**Protein content of human BxPC-3 pancreatic adenocarcinoma cells (1 to 235 of 2353)**

BxPC-3 is a human pancreatic adenocarcinoma cell line established from a primary tumour. Cultured cells were lysed in urea buffer, and their proteins were trypsin-digested and measured without enrichment by label-free mass spectrometry.

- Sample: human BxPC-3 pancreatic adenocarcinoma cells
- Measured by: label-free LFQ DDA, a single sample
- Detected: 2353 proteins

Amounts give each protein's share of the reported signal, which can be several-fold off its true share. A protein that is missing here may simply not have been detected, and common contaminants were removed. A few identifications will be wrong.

Actin, cytoplasmic 1 (ACTB): 48000 ppm; Pyruvate kinase PKM (PKM): 20000 ppm; Heat shock protein HSP 90-alpha (HSP90AA1): 19000 ppm; Alpha-enolase (ENO1): 18000 ppm; Glyceraldehyde-3-phosphate dehydrogenase (GAPDH): 17000 ppm; Elongation factor 1-alpha 1 (EEF1A1/EEF1A1P5): 15000 ppm; Annexin A2 (ANXA2/ANXA2P2): 15000 ppm; Myosin-9 (MYH9): 13000 ppm; Tubulin alpha-1B chain (TUBA1B): 12000 ppm; Tubulin beta-4B chain (TUBB4B): 12000 ppm; Heat shock cognate 71 kDa protein (HSPA8): 11000 ppm; Filamin-A (FLNA): 10000 ppm; Protein S100-A2 (S100A2): 10000 ppm; Neuroblast differentiation-associated protein AHNAK (AHNAK): 9700 ppm; Peroxiredoxin-1 (PRDX1): 9100 ppm; Endoplasmic reticulum chaperone BiP (HSPA5): 8700 ppm; Peptidyl-prolyl cis-trans isomerase A (PPIA): 8500 ppm.
Filamin-B (FLNB): 8400 ppm; Keratin, type II cytoskeletal 7 (KRT7): 8300 ppm; Plectin (PLEC): 7900 ppm; Fructose-bisphosphate aldolase A (ALDOA): 7800 ppm; Histone H2B type 1-H (H2BC9/H2BC18/H2BC13/…): 7700 ppm; Keratin, type II cytoskeletal 8 (KRT8): 7700 ppm; Alpha-actinin-4 (ACTN4): 7300 ppm; Elongation factor 2 (EEF2): 7200 ppm; Heat shock protein HSP 90-beta (HSP90AB1): 7000 ppm; Protein disulfide-isomerase A3 (PDIA3): 6600 ppm; Phosphoglycerate kinase 1 (PGK1): 6600 ppm; Exportin-2 (CSE1L): 6600 ppm; Cofilin-1 (CFL1): 6200 ppm; Heterogeneous nuclear ribonucleoproteins A2/B1 (HNRNPA2B1): 5600 ppm; 60 kDa heat shock protein, mitochondrial (HSPD1): 5600 ppm; Keratin, type I cytoskeletal 19 (KRT19): 5500 ppm; Histone H2A type 1-J (H2AC14/H2AC12/H2AJ/…): 5100 ppm.
Protein disulfide-isomerase (P4HB): 5100 ppm; Profilin-1 (PFN1): 5100 ppm; Annexin A1 (ANXA1): 4900 ppm; 14-3-3 protein zeta/delta (YWHAZ): 4900 ppm; Moesin (MSN): 4700 ppm; Heterogeneous nuclear ribonucleoprotein A1 (HNRNPA1/HNRNPA1L2): 4700 ppm; Prelamin-A/C (LMNA): 4600 ppm; ADP/ATP translocase 2 (SLC25A5): 4600 ppm; Heterogeneous nuclear ribonucleoprotein K (HNRNPK): 4500 ppm; Triosephosphate isomerase (TPI1): 4300 ppm; Fatty acid synthase (FASN): 4200 ppm; 14-3-3 protein sigma (SFN): 4200 ppm; L-lactate dehydrogenase A chain (LDHA): 4100 ppm; Heat shock 70 kDa protein 1A/1B (HSPA1A): 4100 ppm; Keratin, type I cytoskeletal 18 (KRT18): 4000 ppm; Nucleophosmin (NPM1): 4000 ppm; Nucleolin (NCL): 4000 ppm.
14-3-3 protein epsilon (YWHAE): 3700 ppm; Glutathione S-transferase P (GSTP1): 3700 ppm; 14-3-3 protein beta/alpha (YWHAB): 3500 ppm; Thymosin beta-4 (TMSB4X): 3400 ppm; L-lactate dehydrogenase B chain (LDHB): 3400 ppm; Protein disulfide-isomerase A4 (PDIA4): 3300 ppm; Eukaryotic translation initiation factor 5A-1 (EIF5A/EIF5AL1/EIF5A2): 3200 ppm; Malate dehydrogenase, mitochondrial (MDH2): 3200 ppm; Thioredoxin (TXN): 3200 ppm; Peptidyl-prolyl cis-trans isomerase B (PPIB): 3100 ppm; Eukaryotic initiation factor 4A-I (EIF4A1): 3100 ppm; Elongation factor 1-gamma (EEF1G): 3100 ppm; Calmodulin (CALM1): 3000 ppm; Endoplasmin (HSP90B1): 2900 ppm; Heterogeneous nuclear ribonucleoprotein U (HNRNPU): 2800 ppm; Calreticulin (CALR): 2800 ppm; Transketolase (TKT): 2800 ppm.
Glucose-6-phosphate 1-dehydrogenase (G6PD): 2800 ppm; Clathrin heavy chain 1 (CLTC): 2700 ppm; Tropomyosin alpha-3 chain (TPM3): 2600 ppm; Nucleoside diphosphate kinase B (NME2): 2600 ppm; Transitional endoplasmic reticulum ATPase (VCP): 2600 ppm; Elongation factor 1-delta (EEF1D): 2600 ppm; 10 kDa heat shock protein, mitochondrial (HSPE1): 2500 ppm; Stress-70 protein, mitochondrial (HSPA9): 2400 ppm; ATP synthase F(1) complex subunit beta, mitochondrial (ATP5F1B): 2400 ppm; Protein-glutamine gamma-glutamyltransferase 2 (TGM2): 2300 ppm; Large ribosomal subunit protein P2 (RPLP2): 2300 ppm; Histone H4 (H4C1): 2300 ppm; Fascin (FSCN1): 2200 ppm; Adenosylhomocysteinase (AHCY): 2200 ppm; Galectin-1 (LGALS1): 2200 ppm; Stress-induced-phosphoprotein 1 (STIP1): 2100 ppm; Alpha-actinin-1 (ACTN1): 2100 ppm.
Heterogeneous nuclear ribonucleoproteins C1/C2 (HNRNPC): 2100 ppm; Cytoplasmic dynein 1 heavy chain 1 (DYNC1H1): 2000 ppm; Chloride intracellular channel protein 1 (CLIC1): 2000 ppm; Myosin light polypeptide 6 (MYL6): 1900 ppm; T-complex protein 1 subunit theta (CCT8): 1900 ppm; Serpin H1 (SERPINH1): 1900 ppm; Aldehyde dehydrogenase, dimeric NADP-preferring (ALDH3A1): 1900 ppm; ATP synthase F(1) complex subunit alpha, mitochondrial (ATP5F1A): 1900 ppm; Parkinson disease protein 7 (PARK7): 1900 ppm; Neutral alpha-glucosidase AB (GANAB): 1900 ppm; High mobility group protein B1 (HMGB1): 1900 ppm; T-complex protein 1 subunit beta (CCT2): 1800 ppm; Adenylyl cyclase-associated protein 1 (CAP1): 1800 ppm; Tubulin beta chain (TUBB): 1800 ppm; Plastin-2 (LCP1): 1800 ppm; Glucose-6-phosphate isomerase (GPI): 1800 ppm; Heterogeneous nuclear ribonucleoprotein D0 (HNRNPD): 1800 ppm.
Small ribosomal subunit protein uS3 (RPS3): 1700 ppm; Small ribosomal subunit protein RACK1 (RACK1): 1700 ppm; Phosphoglycerate mutase 1 (PGAM1): 1700 ppm; Y-box-binding protein 1 (YBX1): 1700 ppm; Proliferating cell nuclear antigen (PCNA): 1600 ppm; Polyadenylate-binding protein 1 (PABPC1): 1600 ppm; GTP-binding nuclear protein Ran (RAN): 1600 ppm; T-complex protein 1 subunit epsilon (CCT5): 1600 ppm; Spectrin beta chain, non-erythrocytic 1 (SPTBN1): 1600 ppm; Large ribosomal subunit protein uL4 (RPL4): 1600 ppm; T-complex protein 1 subunit alpha (TCP1): 1600 ppm; T-complex protein 1 subunit gamma (CCT3): 1600 ppm; Ras GTPase-activating-like protein IQGAP1 (IQGAP1): 1500 ppm; Small ribosomal subunit protein eS1 (RPS3A): 1500 ppm; Plastin-3 (PLS3): 1500 ppm; Sodium/potassium-transporting ATPase subunit alpha-1 (ATP1A1): 1500 ppm; Protein SET (SET): 1500 ppm.
Ubiquitin-like modifier-activating enzyme 1 (UBA1): 1400 ppm; Proliferation-associated protein 2G4 (PA2G4): 1400 ppm; Annexin A3 (ANXA3): 1400 ppm; Heat shock protein beta-1 (HSPB1): 1400 ppm; Spectrin alpha chain, non-erythrocytic 1 (SPTAN1): 1400 ppm; Eukaryotic translation initiation factor 4 gamma 1 (EIF4G1): 1400 ppm; X-ray repair cross-complementing protein 6 (XRCC6): 1400 ppm; Probable ATP-dependent RNA helicase DDX5 (DDX5): 1400 ppm; ATP-dependent RNA helicase A (DHX9): 1400 ppm; T-complex protein 1 subunit zeta (CCT6A): 1400 ppm; Heterogeneous nuclear ribonucleoprotein M (HNRNPM): 1300 ppm; Rab GDP dissociation inhibitor beta (GDI2): 1300 ppm; Small ribosomal subunit protein eS12 (RPS12): 1300 ppm; Ezrin (EZR): 1300 ppm; Large ribosomal subunit protein uL3 (RPL3): 1300 ppm; Serpin B5 (SERPINB5): 1300 ppm; Small ribosomal subunit protein eS8 (RPS8): 1300 ppm.
Heterogeneous nuclear ribonucleoprotein A3 (HNRNPA3): 1300 ppm; Integrin beta-1 (ITGB1): 1300 ppm; Large ribosomal subunit protein uL18 (RPL5): 1300 ppm; C-1-tetrahydrofolate synthase, cytoplasmic (MTHFD1): 1300 ppm; Desmoplakin (DSP): 1300 ppm; Small ribosomal subunit protein uS2 (RPSA): 1300 ppm; Peroxiredoxin-6 (PRDX6): 1300 ppm; Polypyrimidine tract-binding protein 1 (PTBP1): 1300 ppm; Rho GDP-dissociation inhibitor 1 (ARHGDIA): 1300 ppm; Heterogeneous nuclear ribonucleoprotein L (HNRNPL): 1200 ppm; Large ribosomal subunit protein uL11 (RPL12): 1200 ppm; X-ray repair cross-complementing protein 5 (XRCC5): 1200 ppm; Vinculin (VCL): 1200 ppm; Transgelin-2 (TAGLN2): 1200 ppm; Large ribosomal subunit protein uL30 (RPL7): 1200 ppm; Integrin beta-4 (ITGB4): 1200 ppm; Large ribosomal subunit protein uL10 (RPLP0/RPLP0P6): 1200 ppm.
Macrophage migration inhibitory factor (MIF): 1200 ppm; Heterogeneous nuclear ribonucleoprotein F (HNRNPF): 1200 ppm; PDZ and LIM domain protein 1 (PDLIM1): 1200 ppm; Inorganic pyrophosphatase (PPA1): 1200 ppm; CD59 glycoprotein (CD59): 1200 ppm; Large ribosomal subunit protein eL6 (RPL6): 1200 ppm; Inosine-5'-monophosphate dehydrogenase 2 (IMPDH2): 1200 ppm; 26S proteasome non-ATPase regulatory subunit 2 (PSMD2): 1200 ppm; Heterogeneous nuclear ribonucleoprotein Q (SYNCRIP): 1200 ppm; T-complex protein 1 subunit eta (CCT7): 1200 ppm; Elongation factor Tu, mitochondrial (TUFM): 1200 ppm; Myoferlin (MYOF): 1100 ppm; Heat shock 70 kDa protein 4 (HSPA4): 1100 ppm; Threonine--tRNA ligase 1, cytoplasmic (TARS1): 1100 ppm; Spliceosome RNA helicase DDX39B (DDX39B): 1100 ppm; Importin subunit beta-1 (KPNB1): 1100 ppm; Retinaldehyde dehydrogenase 3 (ALDH1A3): 1100 ppm.
Non-POU domain-containing octamer-binding protein (NONO): 1100 ppm; Tubulin beta-8 chain (TUBB8): 1100 ppm; T-complex protein 1 subunit delta (CCT4): 1000 ppm; Poly(rC)-binding protein 1 (PCBP1): 1000 ppm; Interleukin enhancer-binding factor 3 (ILF3): 1000 ppm; Myosin regulatory light chain 12A (MYL12A/MYL12B): 1000 ppm; WD repeat-containing protein 1 (WDR1): 1000 ppm; SERPINE1 mRNA-binding protein 1 (SERBP1): 1000 ppm; Talin-1 (TLN1): 1000 ppm; Protein S100-A11 (S100A11): 1000 ppm; Plasminogen activator inhibitor 2 (SERPINB2): 1000 ppm; Splicing factor, proline- and glutamine-rich (SFPQ): 1000 ppm; DNA-dependent protein kinase catalytic subunit (PRKDC): 1000 ppm; Catenin delta-1 (CTNND1): 1000 ppm; Small ribosomal subunit protein eS4, X isoform (RPS4X): 990 ppm; Calnexin (CANX): 990 ppm; Heterogeneous nuclear ribonucleoprotein H (HNRNPH1): 980 ppm.
Prostaglandin E synthase 3 (PTGES3): 980 ppm; Bifunctional glutamate/proline--tRNA ligase (EPRS1): 970 ppm; Leucine-rich PPR motif-containing protein, mitochondrial (LRPPRC): 960 ppm; Ubiquitin-ribosomal protein eS31 fusion protein (RPS27A/UBA52/UBB/…): 960 ppm; Histone H2B type 1-O (H2BC17/H2BC26/H2BC21/…): 940 ppm; Prothymosin alpha (PTMA): 930 ppm; Non-selective voltage-gated ion channel VDAC1 (VDAC1): 920 ppm; Small ribosomal subunit protein uS10 (RPS20): 910 ppm; Amino acid transporter heavy chain SLC3A2 (SLC3A2): 910 ppm; Tumor-associated calcium signal transducer 2 (TACSTD2): 910 ppm; Staphylococcal nuclease domain-containing protein 1 (SND1): 910 ppm; Tropomyosin alpha-4 chain (TPM4): 900 ppm; Lamin-B1 (LMNB1): 890 ppm; Catenin alpha-1 (CTNNA1): 880 ppm; Large ribosomal subunit protein uL1 (RPL10A): 880 ppm; Activator of 90 kDa heat shock protein ATPase homolog 1 (AHSA1): 870 ppm; Cysteine and glycine-rich protein 1 (CSRP1): 870 ppm.
Eukaryotic translation initiation factor 2 subunit 3 (EIF2S3/EIF2S3B): 850 ppm; Peptidyl-prolyl cis-trans isomerase FKBP4 (FKBP4): 840 ppm; Large ribosomal subunit protein eL18 (RPL18): 830 ppm; Superoxide dismutase [Cu-Zn] (SOD1): 820 ppm; Bifunctional purine biosynthesis protein ATIC (ATIC): 820 ppm; Heat shock protein 105 kDa (HSPH1): 820 ppm; Epiplakin (EPPK1): 820 ppm; Elongation factor 1-beta (EEF1B2): 790 ppm; Poly(rC)-binding protein 2 (PCBP2): 790 ppm; Aldo-keto reductase family 1 member C1 (AKR1C1): 780 ppm; Large ribosomal subunit protein eL27 (RPL27): 770 ppm; Poly [ADP-ribose] polymerase 1 (PARP1): 770 ppm; Fatty acid-binding protein 5 (FABP5): 770 ppm; Glycogen phosphorylase, brain form (PYGB): 770 ppm; RNA-binding motif protein, X chromosome (RBMX): 750 ppm; Transforming protein RhoA (RHOA): 740 ppm; Ras GTPase-activating protein-binding protein 1 (G3BP1): 740 ppm.
Dolichyl-diphosphooligosaccharide--protein glycosyltransferase subunit 1 (RPN1): 740 ppm; Proteasome subunit alpha type-5 (PSMA5): 740 ppm; Thymosin beta-10 (TMSB10): 740 ppm; Src substrate cortactin (CTTN): 730 ppm; NAD(P)H dehydrogenase [quinone] 1 (NQO1): 730 ppm; Transferrin receptor protein 1 (TFRC): 730 ppm; Small ribosomal subunit protein uS5 (RPS2): 720 ppm; Prohibitin 1 (PHB1): 720 ppm; Matrin-3 (MATR3): 720 ppm; Nuclear migration protein nudC (NUDC): 720 ppm; Small ribosomal subunit protein uS9 (RPS16): 720 ppm; Bifunctional phosphoribosylaminoimidazole carboxylase/phosphoribosylaminoimidazole succinocarboxamide synthetase (PAICS): 710 ppm; Malate dehydrogenase, cytoplasmic (MDH1): 700 ppm; Small ribosomal subunit protein uS13 (RPS18): 700 ppm.

Besides actin and glycolytic enzymes, the calcium-binding protein S100A2 and keratin 7 rank high, and keratins 8, 19 and 18 are present. Fatty acid synthase is also among the more abundant proteins.